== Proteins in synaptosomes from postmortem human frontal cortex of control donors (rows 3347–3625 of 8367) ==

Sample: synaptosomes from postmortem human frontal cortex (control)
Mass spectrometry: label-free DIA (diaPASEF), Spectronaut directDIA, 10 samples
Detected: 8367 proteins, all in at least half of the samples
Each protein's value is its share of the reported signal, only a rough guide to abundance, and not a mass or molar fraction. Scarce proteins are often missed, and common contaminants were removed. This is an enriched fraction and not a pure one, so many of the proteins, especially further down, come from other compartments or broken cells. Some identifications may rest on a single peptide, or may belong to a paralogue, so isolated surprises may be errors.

SLC13A5 (Na(+)/citrate cotransporter) — 23 ppm, usual location: cell membrane
EIF1 (Eukaryotic translation initiation factor 1) — 23 ppm, usual location: cytoplasm
TXNDC9 (Thioredoxin domain-containing protein 9) — 23 ppm, usual location: cytoplasm and nucleus
GPR37 (Prosaposin receptor GPR37) — 23 ppm, usual location: cell projection and dendrite
ADCY1 (Adenylate cyclase type 1) — 23 ppm, usual location: membrane and cell membrane
U2AF1 (Splicing factor U2AF 35 kDa subunit) — 22 ppm, usual location: nucleus
LMBRD2 (G-protein coupled receptor-associated protein LMBRD2) — 22 ppm, usual location: cell membrane
MTAP (S-methyl-5'-thioadenosine phosphorylase) — 22 ppm, usual location: cytoplasm and nucleus
TRAPPC8 (Trafficking protein particle complex subunit 8) — 22 ppm, usual location: Golgi
SCN1A (Sodium channel protein type 1 subunit alpha) — 22 ppm, usual location: cell membrane
PTPRT (Receptor-type tyrosine-protein phosphatase T) — 22 ppm, usual location: membrane
KLHL22 (Kelch-like protein 22) — 22 ppm, usual location: cytoplasm and cytosol
ERO1B (ERO1-like protein beta) — 22 ppm, usual location: endoplasmic reticulum
ZFAND2B (AN1-type zinc finger protein 2B) — 22 ppm, usual location: endoplasmic reticulum
GHDC (GH3 domain-containing protein) — 22 ppm, usual location: endoplasmic reticulum and nucleus
SMPD3 (Sphingomyelin phosphodiesterase 3) — 22 ppm, usual location: Golgi and cell membrane
LIMCH1 (LIM and calponin homology domains-containing protein 1) — 22 ppm, usual location: cytoplasm and cytoskeleton
MYO1D (Unconventional myosin-Id) — 22 ppm, usual location: cytoplasm and perikaryon
ARSA (Arylsulfatase A) — 22 ppm, usual location: endoplasmic reticulum and lysosome
PALLD (Palladin) — 22 ppm, usual location: cytoplasm and cytoskeleton
CYTH3 (Cytohesin-3) — 22 ppm, usual location: cytoplasm and cytosol
ADRM1 (Proteasomal ubiquitin receptor ADRM1) — 22 ppm, usual location: cytoplasm and nucleus
TUBG1 (Tubulin gamma-1 chain) — 22 ppm, usual location: cytoplasm and cytoskeleton
OTUD6B (Deubiquitinase OTUD6B) — 22 ppm
SIRT3 (NAD-dependent protein deacetylase sirtuin-3, mitochondrial) — 22 ppm, usual location: mitochondrion
NECAB1 (N-terminal EF-hand calcium-binding protein 1) — 22 ppm, usual location: cytoplasm
VPS36 (Vacuolar protein-sorting-associated protein 36) — 22 ppm, usual location: cytoplasm and endosome
HERC1 (Probable E3 ubiquitin-protein ligase HERC1) — 22 ppm, usual location: membrane and cytoplasm
EIF3F (Eukaryotic translation initiation factor 3 subunit F) — 22 ppm, usual location: cytoplasm
PRKCD (Protein kinase C delta type) — 22 ppm, usual location: cytoplasm and perinuclear region
SYT6 (Synaptotagmin-6) — 22 ppm, usual location: cytoplasmic vesicle and secretory vesicle
TESC (Calcineurin B homologous protein 3) — 22 ppm, usual location: nucleus and cytoplasm
JPH3 (Junctophilin-3) — 22 ppm, usual location: cell membrane and endoplasmic reticulum
USP46 (Ubiquitin carboxyl-terminal hydrolase 46) — 22 ppm, usual location: cytoplasm
PPP1R12B (Protein phosphatase 1 regulatory subunit 12B) — 22 ppm, usual location: cytoplasm and cytoskeleton
ACSBG1 (Long-chain-fatty-acid--CoA ligase ACSBG1) — 22 ppm, usual location: cytoplasm and cytoplasmic vesicle
MRPL12 (Large ribosomal subunit protein bL12m) — 22 ppm, usual location: mitochondrion
WASHC4 (WASH complex subunit 4) — 22 ppm, usual location: early endosome
ALG2 (Alpha-1,3/1,6-mannosyltransferase ALG2) — 22 ppm, usual location: endoplasmic reticulum
SDHC (Succinate dehydrogenase cytochrome b560 subunit, mitochondrial) — 22 ppm, usual location: mitochondrion
ABLIM3 (Actin-binding LIM protein 3) — 22 ppm, usual location: cytoplasm
TMEM126B (Complex I assembly factor TMEM126B, mitochondrial) — 22 ppm, usual location: mitochondrion
MRM3 (rRNA methyltransferase 3, mitochondrial) — 22 ppm, usual location: mitochondrion
LRRC73 (Leucine-rich repeat-containing protein 73) — 22 ppm
FAM98A (Protein FAM98A) — 22 ppm
PIN4 (Peptidyl-prolyl cis-trans isomerase NIMA-interacting 4) — 22 ppm, usual location: nucleus and nucleolus
SNRPA1 (U2 small nuclear ribonucleoprotein A') — 22 ppm, usual location: nucleus
SAT2 (Thialysine N-epsilon-acetyltransferase) — 22 ppm, usual location: cytoplasm
PTDSS2 (Phosphatidylserine synthase 2) — 22 ppm, usual location: endoplasmic reticulum
MRPL53 (Large ribosomal subunit protein mL53) — 22 ppm, usual location: mitochondrion
CPEB3 (Cytoplasmic polyadenylation element-binding protein 3) — 22 ppm, usual location: cytoplasm and nucleus
MTMR7 (Phosphatidylinositol-3-phosphate phosphatase MTMR7) — 22 ppm, usual location: cytoplasm and endomembrane system
ALG1 (Chitobiosyldiphosphodolichol beta-mannosyltransferase) — 22 ppm, usual location: endoplasmic reticulum
SF3A2 (Splicing factor 3A subunit 2) — 22 ppm, usual location: nucleus
SLC9A6 (Sodium/hydrogen exchanger 6) — 22 ppm, usual location: endosome membrane and recycling endosome membrane
GNA15 (Guanine nucleotide-binding protein subunit alpha-15) — 22 ppm
RPL39/RPL39P5 (Large ribosomal subunit protein eL39) — 22 ppm, usual location: cytoplasm
CIAO3 (Cytosolic iron-sulfur assembly component 3) — 22 ppm
AFDN (Afadin) — 22 ppm, usual location: cell junction and adherens junction
GMFG (Glia maturation factor gamma) — 22 ppm
TAX1BP3 (Tax1-binding protein 3) — 22 ppm, usual location: cytoplasm and nucleus
PDZD11 (PDZ domain-containing protein 11) — 22 ppm, usual location: secreted and cytoplasm
PPP3R1 (Calcineurin subunit B type 1) — 22 ppm, usual location: cytoplasm and cytosol
LGI4 (Leucine-rich repeat LGI family member 4) — 22 ppm, usual location: secreted
AP1S2 (AP-1 complex subunit sigma-2) — 22 ppm, usual location: Golgi and cytoplasmic vesicle membrane
MTMR10 (Myotubularin-related protein 10) — 22 ppm
SPECC1 (Cytospin-B) — 22 ppm, usual location: nucleus and membrane
SEC11C (Signal peptidase complex catalytic subunit SEC11C) — 22 ppm, usual location: endoplasmic reticulum
NEDD4 (E3 ubiquitin-protein ligase NEDD4) — 22 ppm, usual location: cytoplasm and nucleus
GOLGA7B (Golgin subfamily A member 7B) — 22 ppm, usual location: cell membrane and Golgi
SERPINB6 (Serpin B6) — 22 ppm, usual location: cytoplasm
GSTM5 (Glutathione S-transferase Mu 5) — 22 ppm, usual location: cytoplasm
NMNAT3 (Nicotinamide/nicotinic acid mononucleotide adenylyltransferase 3) — 22 ppm, usual location: mitochondrion
BAG2 (BAG family molecular chaperone regulator 2) — 22 ppm
CBR3 (Carbonyl reductase [NADPH] 3) — 22 ppm, usual location: cytoplasm
SLC38A3 (Sodium-coupled neutral amino acid transporter 3) — 22 ppm, usual location: cell membrane and basolateral cell membrane
ARHGEF11 (Rho guanine nucleotide exchange factor 11) — 22 ppm, usual location: cytoplasm and membrane
UBR1 (E3 ubiquitin-protein ligase UBR1) — 22 ppm, usual location: cytoplasm and cytosol
RPA1 (Replication protein A 70 kDa DNA-binding subunit) — 22 ppm, usual location: nucleus and pml body
ZNF485 (Zinc finger protein 485) — 22 ppm, usual location: nucleus
LURAP1 (Leucine rich adaptor protein 1) — 22 ppm, usual location: cytoplasm
P2RY12 (P2Y purinoceptor 12) — 22 ppm, usual location: cell membrane
PCDH7 (Protocadherin-7) — 22 ppm, usual location: cell membrane
TKFC (Triokinase/FMN cyclase) — 22 ppm
A1CF (APOBEC1 complementation factor) — 22 ppm, usual location: nucleus and endoplasmic reticulum
GALNT17 (Polypeptide N-acetylgalactosaminyltransferase 17) — 22 ppm, usual location: Golgi
RBSN (Rabenosyn-5) — 22 ppm, usual location: cell membrane and early endosome membrane
CXADR (Coxsackievirus and adenovirus receptor) — 22 ppm, usual location: cell membrane and basolateral cell membrane
BCAR3 (Breast cancer anti-estrogen resistance protein 3) — 21 ppm, usual location: cytoplasm and cell junction
LRRC75A (Leucine-rich repeat-containing protein 75A) — 21 ppm
TXLNA (Alpha-taxilin) — 21 ppm
TIMM8A (Mitochondrial import inner membrane translocase subunit Tim8 A) — 21 ppm, usual location: mitochondrion
ADGRB2 (Adhesion G protein-coupled receptor B2) — 21 ppm, usual location: cell membrane and secreted
KIAA1191 (Putative monooxygenase p33MONOX) — 21 ppm, usual location: cytoplasm
GRIA4 (Glutamate receptor 4) — 21 ppm, usual location: cell membrane and postsynaptic cell membrane
GNS (N-acetylglucosamine-6-sulfatase) — 21 ppm, usual location: lysosome
PFDN6 (Prefoldin subunit 6) — 21 ppm
TFE3 (Transcription factor E3) — 21 ppm, usual location: cytoplasm and cytosol
VMP1 (Vacuole membrane protein 1) — 21 ppm, usual location: endoplasmic reticulum and cell membrane
CNR1 (Cannabinoid receptor 1) — 21 ppm, usual location: cell membrane and membrane raft
ACSF2 (Medium-chain acyl-CoA ligase ACSF2, mitochondrial) — 21 ppm, usual location: mitochondrion
MRPL2 (Large ribosomal subunit protein uL2m) — 21 ppm, usual location: mitochondrion
NFKB1 (Nuclear factor NF-kappa-B p105 subunit) — 21 ppm, usual location: cytoplasm and nucleus
DHRS11 (Dehydrogenase/reductase SDR family member 11) — 21 ppm, usual location: secreted
PDP1 ([Pyruvate dehydrogenase [acetyl-transferring]]-phosphatase 1, mitochondrial) — 21 ppm, usual location: mitochondrion
CERS6 (Ceramide synthase 6) — 21 ppm, usual location: endoplasmic reticulum
TBCE (Tubulin-specific chaperone E) — 21 ppm, usual location: cytoplasm and cytoskeleton
GCN1 (Stalled ribosome sensor GCN1) — 21 ppm, usual location: cytoplasm
AIFM3 (Apoptosis-inducing factor 3) — 21 ppm, usual location: mitochondrion
IGHV3-7 (Immunoglobulin heavy variable 3-7) — 21 ppm, usual location: secreted and cell membrane
MVP (Major vault protein) — 21 ppm, usual location: cytoplasm and nucleus
ENY2 (Transcription and mRNA export factor ENY2) — 21 ppm, usual location: nucleus and nucleoplasm
GET4 (Golgi to ER traffic protein 4 homolog) — 21 ppm, usual location: cytoplasm and cytosol
MRPL19 (Large ribosomal subunit protein bL19m) — 21 ppm, usual location: mitochondrion
MOB1B (MOB kinase activator 1B) — 21 ppm, usual location: cytoplasm and nucleus
MTOR (Serine/threonine-protein kinase mTOR) — 21 ppm, usual location: lysosome and endoplasmic reticulum
VWA8 (von Willebrand factor A domain-containing protein 8) — 21 ppm, usual location: mitochondrion and peroxisome
IGHV1-18 (Immunoglobulin heavy variable 1-18) — 21 ppm, usual location: secreted and cell membrane
RPAP3 (RNA polymerase II-associated protein 3) — 21 ppm
SMIM15 (Small integral membrane protein 15) — 21 ppm, usual location: membrane
GRN (Progranulin) — 21 ppm, usual location: secreted and lysosome
LPGAT1 (Acyl-CoA:lysophosphatidylglycerol acyltransferase 1) — 21 ppm, usual location: endoplasmic reticulum
PLA2G6 (85/88 kDa calcium-independent phospholipase A2) — 21 ppm, usual location: cytoplasm and cell membrane
RRAS (Ras-related protein R-Ras) — 21 ppm, usual location: cell membrane
MFSD4A (Major facilitator superfamily domain-containing protein 4A) — 21 ppm, usual location: membrane
TMEM70 (Transmembrane protein 70, mitochondrial) — 21 ppm, usual location: mitochondrion
ATP10A (Phospholipid-transporting ATPase VA) — 21 ppm, usual location: cell membrane and endoplasmic reticulum
ARHGEF12 (Rho guanine nucleotide exchange factor 12) — 21 ppm, usual location: cytoplasm and membrane
BGN (Biglycan) — 21 ppm, usual location: secreted and extracellular space
PPP2R2B (Serine/threonine-protein phosphatase 2A 55 kDa regulatory subunit B beta isoform) — 21 ppm, usual location: cytoplasm and cytoskeleton
PFDN4 (Prefoldin subunit 4) — 21 ppm, usual location: nucleus and cytoplasm
TANC2 (Protein TANC2) — 21 ppm, usual location: cell projection and dendritic spine
SFT2D2 (Vesicle transport protein SFT2B) — 21 ppm, usual location: membrane
BPNT2 (Golgi-resident adenosine 3',5'-bisphosphate 3'-phosphatase) — 21 ppm, usual location: Golgi
AMT (Aminomethyltransferase, mitochondrial) — 21 ppm, usual location: mitochondrion
AKAP10 (A-kinase anchor protein 10, mitochondrial) — 21 ppm, usual location: mitochondrion and membrane
WASF2 (Actin-binding protein WASF2) — 21 ppm, usual location: cytoplasm and cytoskeleton
RBM4 (RNA-binding protein 4) — 21 ppm, usual location: nucleus and nucleolus
CLYBL (Citramalyl-CoA lyase, mitochondrial) — 21 ppm, usual location: mitochondrion
RIPOR2 (Rho family-interacting cell polarization regulator 2) — 21 ppm, usual location: cytoplasm and cytoskeleton
CPOX (Oxygen-dependent coproporphyrinogen-III oxidase, mitochondrial) — 21 ppm, usual location: mitochondrion
NDUFAF5 (Arginine-hydroxylase NDUFAF5, mitochondrial) — 21 ppm, usual location: mitochondrion
GMPPA (Mannose-1-phosphate guanylyltransferase regulatory subunit alpha) — 21 ppm, usual location: cytoplasm
MRPL20 (Large ribosomal subunit protein bL20m) — 21 ppm, usual location: mitochondrion
AGO2 (Protein argonaute-2) — 21 ppm, usual location: cytoplasm and p-body
ADGRG1 (Adhesion G-protein coupled receptor G1) — 21 ppm, usual location: cell membrane and secreted
CERS1 (Ceramide synthase 1) — 21 ppm, usual location: endoplasmic reticulum
ATOX1 (Copper transport protein ATOX1) — 21 ppm
Q6ZSR9 (Uncharacterized protein FLJ45252) — 21 ppm
ISYNA1 (Inositol-3-phosphate synthase 1) — 21 ppm, usual location: cytoplasm
EIPR1 (EARP and GARP complex-interacting protein 1) — 21 ppm, usual location: Golgi
NEK9 (Serine/threonine-protein kinase Nek9) — 21 ppm, usual location: cytoplasm and nucleus
PPP6R2 (Serine/threonine-protein phosphatase 6 regulatory subunit 2) — 21 ppm, usual location: cytoplasm
SPIN1 (Spindlin-1) — 21 ppm, usual location: nucleus and nucleolus
RASA1 (Ras GTPase-activating protein 1) — 21 ppm, usual location: cytoplasm
EIF3B (Eukaryotic translation initiation factor 3 subunit B) — 21 ppm, usual location: cytoplasm and stress granule
HAX1 (HCLS1-associated protein X-1) — 21 ppm, usual location: mitochondrion and endoplasmic reticulum
OSBPL8 (Oxysterol-binding protein-related protein 8) — 21 ppm, usual location: endoplasmic reticulum and nucleus
CYTH1 (Cytohesin-1) — 21 ppm, usual location: cell membrane and cytoplasm
ARRB2 (Beta-arrestin-2) — 21 ppm, usual location: cytoplasm and nucleus
THEMIS (Protein THEMIS) — 21 ppm, usual location: cytoplasm and nucleus
KATNA1 (Katanin p60 ATPase-containing subunit A1) — 21 ppm, usual location: cytoplasm and midbody
SYNJ2BP (Synaptojanin-2-binding protein) — 21 ppm, usual location: mitochondrion
TRIM46 (Tripartite motif-containing protein 46) — 21 ppm, usual location: cell projection and axon
HIPK2 (Homeodomain-interacting protein kinase 2) — 21 ppm, usual location: nucleus and pml body
MTIF3 (Translation initiation factor IF-3, mitochondrial) — 21 ppm, usual location: mitochondrion
PITPNM2 (Membrane-associated phosphatidylinositol transfer protein 2) — 21 ppm, usual location: endomembrane system
COQ5 (2-methoxy-6-polyprenyl-1,4-benzoquinol methylase, mitochondrial) — 21 ppm, usual location: mitochondrion
SIGMAR1 (Sigma non-opioid intracellular receptor 1) — 21 ppm, usual location: nucleus and cytoplasmic vesicle
S100A10 (Protein S100-A10) — 21 ppm
AKT3 (RAC-gamma serine/threonine-protein kinase) — 21 ppm, usual location: nucleus and cytoplasm
GOLM1 (Golgi membrane protein 1) — 21 ppm, usual location: Golgi
SNRPD1 (Small nuclear ribonucleoprotein Sm D1) — 21 ppm, usual location: cytoplasm and cytosol
AGPAT4 (1-acyl-sn-glycerol-3-phosphate acyltransferase delta) — 21 ppm, usual location: endoplasmic reticulum
GMDS (GDP-mannose 4,6 dehydratase) — 20 ppm
DAP (Death-associated protein 1) — 20 ppm
VPS13D (Intermembrane lipid transfer protein VPS13D) — 20 ppm
TTPAL (Alpha-tocopherol transfer protein-like) — 20 ppm
RHOT2 (Mitochondrial Rho GTPase 2) — 20 ppm, usual location: mitochondrion
PTRH2 (Peptidyl-tRNA hydrolase 2, mitochondrial) — 20 ppm, usual location: mitochondrion
C4A (Complement C4-A) — 20 ppm, usual location: secreted and synapse
SEC61A2 (Protein transport protein Sec61 subunit alpha isoform 2) — 20 ppm, usual location: endoplasmic reticulum
RAB30 (Ras-related protein Rab-30) — 20 ppm, usual location: membrane and Golgi
DHRS7B (Dehydrogenase/reductase SDR family member 7B) — 20 ppm, usual location: endoplasmic reticulum
AGPS (Alkyldihydroxyacetonephosphate synthase, peroxisomal) — 20 ppm, usual location: peroxisome
TAMM41 (Phosphatidate cytidylyltransferase, mitochondrial) — 20 ppm, usual location: mitochondrion
SMIM7 (Small integral membrane protein 7) — 20 ppm, usual location: membrane
GMPS (GMP synthase [glutamine-hydrolyzing]) — 20 ppm, usual location: cytoplasm and cytosol
UBE2Q2 (Ubiquitin-conjugating enzyme E2 Q2) — 20 ppm, usual location: cytoplasm
PIGK (GPI-anchor transamidase) — 20 ppm, usual location: endoplasmic reticulum
TOR1A (Torsin-1A) — 20 ppm, usual location: endoplasmic reticulum and nucleus
SLC25A48 (Solute carrier family 25 member 48) — 20 ppm, usual location: mitochondrion
THYN1 (Thymocyte nuclear protein 1) — 20 ppm, usual location: nucleus
PRMT1 (Protein arginine N-methyltransferase 1) — 20 ppm, usual location: nucleus and nucleoplasm
ZDHHC17 (Palmitoyltransferase ZDHHC17) — 20 ppm, usual location: Golgi and cytoplasmic vesicle membrane
ORMDL1 (ORM1-like protein 1) — 20 ppm, usual location: endoplasmic reticulum
TCF25 (Ribosome quality control complex subunit TCF25) — 20 ppm, usual location: nucleus and cytoplasm
DRG1 (Developmentally-regulated GTP-binding protein 1) — 20 ppm, usual location: nucleus and cytoplasm
RPA2 (Replication protein A 32 kDa subunit) — 20 ppm, usual location: nucleus and pml body
MACO1 (Macoilin) — 20 ppm, usual location: nucleus and cell projection
TARS3 (Threonine--tRNA ligase 2, cytoplasmic) — 20 ppm, usual location: cytoplasm and nucleus
NDFIP1 (NEDD4 family-interacting protein 1) — 20 ppm, usual location: endosome membrane and Golgi
COPG2 (Coatomer subunit gamma-2) — 20 ppm, usual location: cytoplasm and cytosol
FBXO7 (F-box only protein 7) — 20 ppm, usual location: cytoplasm and nucleus
CHCHD7 (Coiled-coil-helix-coiled-coil-helix domain-containing protein 7) — 20 ppm, usual location: mitochondrion
MPST (3-mercaptopyruvate sulfurtransferase) — 20 ppm, usual location: cytoplasm and mitochondrion
CDV3 (Protein CDV3 homolog) — 20 ppm, usual location: cytoplasm
EEFSEC (Selenocysteine-specific elongation factor) — 20 ppm, usual location: cytoplasm and nucleus
ZC3H13 (Zinc finger CCCH domain-containing protein 13) — 20 ppm, usual location: nucleus and nucleoplasm
SERPINI1 (Neuroserpin) — 20 ppm, usual location: secreted and cytoplasmic vesicle
NUFIP2 (FMR1-interacting protein NUFIP2) — 20 ppm, usual location: nucleus and cytoplasm
CLCN7 (H(+)/Cl(-) exchange transporter 7) — 20 ppm, usual location: lysosome
DNAAF1 (Dynein axonemal assembly factor 1) — 20 ppm, usual location: cell projection and cilium
VMA12 (Vacuolar ATPase assembly protein VMA12) — 20 ppm, usual location: cytoplasmic vesicle and copi-coated vesicle membrane
ENTPD6 (Ectonucleoside triphosphate diphosphohydrolase 6) — 20 ppm, usual location: Golgi and secreted
SESTD1 (SEC14 domain and spectrin repeat-containing protein 1) — 20 ppm
ODR4 (Protein odr-4 homolog) — 20 ppm, usual location: membrane
TEX2 (Testis-expressed protein 2) — 20 ppm, usual location: endoplasmic reticulum and nucleus
EMC7 (Endoplasmic reticulum membrane protein complex subunit 7) — 20 ppm, usual location: endoplasmic reticulum
STARD10 (START domain-containing protein 10) — 20 ppm, usual location: cell projection and cilium
COQ9 (Ubiquinone biosynthesis protein COQ9, mitochondrial) — 20 ppm, usual location: mitochondrion
COMMD2 (COMM domain-containing protein 2) — 20 ppm, usual location: cytoplasm
KIFAP3 (Kinesin-associated protein 3) — 20 ppm
UBA2 (SUMO-activating enzyme subunit 2) — 20 ppm, usual location: cytoplasm and nucleus
CNTN4 (Contactin-4) — 20 ppm, usual location: cell membrane and secreted
SLC6A9 (Sodium- and chloride-dependent glycine transporter 1) — 20 ppm, usual location: cell membrane
ABCF3 (ATP-binding cassette sub-family F member 3) — 20 ppm
TTYH3 (Protein tweety homolog 3) — 20 ppm, usual location: cell membrane
SYPL1 (Synaptophysin-like protein 1) — 20 ppm, usual location: cytoplasmic vesicle membrane and melanosome
NCBP2AS2 (Protein NCBP2AS2) — 20 ppm
COX14 (Cytochrome c oxidase assembly protein COX14) — 20 ppm, usual location: mitochondrion
MOCS1 (Molybdenum cofactor biosynthesis protein 1) — 20 ppm
ITGB4 (Integrin beta-4) — 20 ppm, usual location: cell membrane and cell junction
WDR81 (WD repeat-containing protein 81) — 20 ppm, usual location: early endosome membrane and late endosome membrane
LIPE (Hormone-sensitive lipase) — 20 ppm, usual location: cell membrane and membrane
WDR54 (WD repeat-containing protein 54) — 20 ppm, usual location: vesicle and cytoplasm
MRPL18 (Large ribosomal subunit protein uL18m) — 20 ppm, usual location: mitochondrion
UBFD1 (Ubiquitin domain-containing protein UBFD1) — 20 ppm
CPPED1 (Serine/threonine-protein phosphatase CPPED1) — 20 ppm, usual location: cytoplasm
BMPR2 (Bone morphogenetic protein receptor type-2) — 20 ppm, usual location: cell membrane
CABLES1 (CDK5 and ABL1 enzyme substrate 1) — 20 ppm, usual location: nucleus and cytoplasm
NPTXR (Neuronal pentraxin receptor) — 20 ppm, usual location: membrane
VPS26C (Vacuolar protein sorting-associated protein 26C) — 20 ppm, usual location: endosome
COX15 (Heme A synthase COX15) — 20 ppm, usual location: mitochondrion
PPM1K (Protein phosphatase Mn(2+)-dependent 1K) — 20 ppm, usual location: mitochondrion
RNPEP (Aminopeptidase B) — 20 ppm, usual location: secreted
FLNB (Filamin-B) — 20 ppm, usual location: cytoplasm and cell cortex
PCYT1A (Choline-phosphate cytidylyltransferase A) — 20 ppm, usual location: cytoplasm and cytosol
TCEAL7 (Transcription elongation factor A protein-like 7) — 20 ppm, usual location: nucleus
AGRN (Agrin) — 20 ppm, usual location: secreted and extracellular space
TRHDE (Thyrotropin-releasing hormone-degrading ectoenzyme) — 20 ppm, usual location: membrane
BOP1 (Ribosome biogenesis protein BOP1) — 20 ppm, usual location: nucleus and nucleolus
MTARC1 (Mitochondrial amidoxime-reducing component 1) — 20 ppm, usual location: mitochondrion and membrane
SEC61A1 (Protein transport protein Sec61 subunit alpha isoform 1) — 20 ppm, usual location: endoplasmic reticulum
MAN2C1 (Alpha-mannosidase 2C1) — 20 ppm, usual location: cytoplasm
PHF5A (PHD finger-like domain-containing protein 5A) — 20 ppm, usual location: nucleus
ACSS2 (Acetyl-coenzyme A synthetase, cytoplasmic) — 20 ppm, usual location: cytoplasm and cytosol
UBXN4 (UBX domain-containing protein 4) — 20 ppm, usual location: endoplasmic reticulum and nucleus
KTN1 (Kinectin) — 20 ppm, usual location: endoplasmic reticulum
FAM120C (Constitutive coactivator of PPAR-gamma-like protein 2) — 20 ppm
RNF170 (E3 ubiquitin-protein ligase RNF170) — 20 ppm, usual location: endoplasmic reticulum
MTMR12 (Myotubularin-related protein 12) — 20 ppm, usual location: cytoplasm and sarcoplasmic reticulum
LSM14A (Protein LSM14 homolog A) — 20 ppm, usual location: cytoplasm and p-body
MAST3 (Microtubule-associated serine/threonine-protein kinase 3) — 20 ppm, usual location: cytoplasm
CLSTN3 (Calsyntenin-3) — 20 ppm, usual location: postsynaptic cell membrane and endoplasmic reticulum
SPAG9 (C-Jun-amino-terminal kinase-interacting protein 4) — 20 ppm, usual location: cytoplasm and perinuclear region
GALM (Galactose mutarotase) — 20 ppm, usual location: cytoplasm
CTPS2 (CTP synthase 2) — 20 ppm
SYT17 (Synaptotagmin-17) — 20 ppm, usual location: membrane
KCNC3 (Voltage-gated potassium channel KCNC3) — 20 ppm, usual location: cell membrane and presynaptic cell membrane
DHX15 (ATP-dependent RNA helicase DHX15) — 20 ppm, usual location: nucleus and nucleolus
MRPL55 (Large ribosomal subunit protein mL55) — 20 ppm, usual location: mitochondrion
RABGGTB (Geranylgeranyl transferase type-2 subunit beta) — 19 ppm
DGKZ (Diacylglycerol kinase zeta) — 19 ppm, usual location: nucleus and cytoplasm
DRAP1 (Dr1-associated corepressor) — 19 ppm, usual location: nucleus
BIN3 (Bridging integrator 3) — 19 ppm, usual location: cytoplasm and cytoskeleton
PLP2 (Proteolipid protein 2) — 19 ppm, usual location: membrane
GBA2 (Non-lysosomal glucosylceramidase) — 19 ppm, usual location: endoplasmic reticulum and Golgi
DIABLO (Diablo IAP-binding mitochondrial protein) — 19 ppm, usual location: mitochondrion and cytoplasm